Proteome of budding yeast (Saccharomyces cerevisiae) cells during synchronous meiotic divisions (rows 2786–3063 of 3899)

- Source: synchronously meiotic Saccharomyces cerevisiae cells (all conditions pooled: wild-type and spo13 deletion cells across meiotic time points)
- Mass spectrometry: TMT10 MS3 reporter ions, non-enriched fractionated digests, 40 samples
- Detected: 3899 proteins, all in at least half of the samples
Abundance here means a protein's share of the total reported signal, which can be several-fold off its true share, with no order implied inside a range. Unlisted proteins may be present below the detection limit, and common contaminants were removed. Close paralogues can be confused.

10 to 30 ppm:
ABZ2; AIM22; AIM32; ANB1; APC2; APJ1; APT2; ATG15.
ATG26; ATG32; ATG34; BEM1; BOI1; BOL2; BOP2; BRF1.
BRN1; BSC2; BYE1; CBS2; CCC2; CFT1; CMC1; COA3.
COA4; COG3; COG4; COX10; COX16; COX26; CSM3; CST9.
CTF18; CUE4; CWC21; DAS2; DCP1; DDC1; DEP1; DIM1.
DLS1; DOG1; DSC3; DSN1; DSS4; DUG3; DUO1; EAF7.
EFG1; EFM4; EMA19; EMW1; ENT5; ENV7; ERG24; ERP5.
ERV41; EXO70; FAA3; FAR7; FCF2; FET3; FMP27; FMP42.
FSH1; FUN30; FYV8; GET2; GTT3; GUF1; HAA1; HAP3.
HEM1; HES1; HOC1; HST1; HTL1; HXT5; IBA57; IFM1.
IKI1; IME4; INM2; INP54; IOC4; IRC10; IRC15; IRC3.
ISA2; ISC1; IST3; JID1; JIP4; JIP5; KIC1; KIP1.
KOG1; LAM4; LAM6; LCB5; LEM3; LIP1; LOA1; LTV1.
LYS4; MAK32; MAM1; MEC3; MED1; MET10; MET2; MFM1.
MGA1; MGS1; MHP1; MLP2; MMM1; MNN10; MNN2; MOB1.
MOD5; MRH4; MRK1; MRL1; MRP10; MRPL39; MSE1; MSH6.
MSO1; MSR1; MTC5; MTM1; MUD1; MUD2; NBP35; NCB2.
NDT80; NHA1; NMD5; NNT1; NOP53; NPA3; NPR1; NPR2.
NSA2; NST1; NTA1; NTE1; NYV1; OCA5; ODC2; OKP1.
OPY1; ORM2; OST5; PCH2; PCL6; PCL8; PDS1; PEP3.
PEP8; PER33; PEX13; PEX17; PEX31; PGD1; PKP1; PMT5.
PMT7; PNG1; POF1; POR2; PPG1; PRP3; PSH1; PSY2.
PWP2; PXP2; RAD17; RAM1; RAV2; RIC1; RIM15; RIX7.
RMD1; RMD8; RNA15; RNT1; RPA12; RPB9; RPC25; RRD2.
RRI1; RRP6; RRS1; RTG1; RTK1; RTR1; RUD3; RXT2.
SAS4; SAS5; SCH9; SCS3; SEC10; SEC8; SET3; SMX2.
SNU114; SPC24; SPE2; SPE4; SPO7; SPP2; SPP41; SSK2.
SSL1; SUR2; SWC4; SWC5; SWI1; TAZ1; TCM62; TDA2.
TFC8; THP2; TIM18; TMC1; TOF2; TOR1; TRM9; TRP1.
TRZ1; TSA2; TSC3; TSR3; TTI2; TYW3; UBP9; UBX6.
URN1; UTP21; UTP25; UTP5; UTP9; VAC7; VAM6; VHC1.
VPS16; VPS34; YAP1802; YAP6; YBR062C; YCR051W; YDL183C; YDR131C.
YEL043W; YER034W; YFH1; YGL081W; YGR122W; YHR177W; YIP4; YKL023W.
YKL075C; YKL133C; YKU80; YLR149C; YLR287C; YMR130W; YMR206W; YMR209C.
YOL107W; YOR238W; YPK9; YPR084W; YPR089W; YVH1.